apc-2 (Anaphase-promoting complex subunit 2) in Caenorhabditis elegans

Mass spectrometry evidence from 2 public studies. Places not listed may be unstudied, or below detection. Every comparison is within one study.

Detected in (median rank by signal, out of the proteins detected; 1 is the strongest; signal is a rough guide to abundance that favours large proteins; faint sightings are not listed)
  whole animal  #2600 of 6000 (1 study)

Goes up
  insoluble protein aggregates from Caenorhabditis elegans; day 6 vs day 0, wild type: 2.2× (n=3)

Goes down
  whole Caenorhabditis elegans worms; ufd-3 mutant vs wild type: 5.2× (n=3)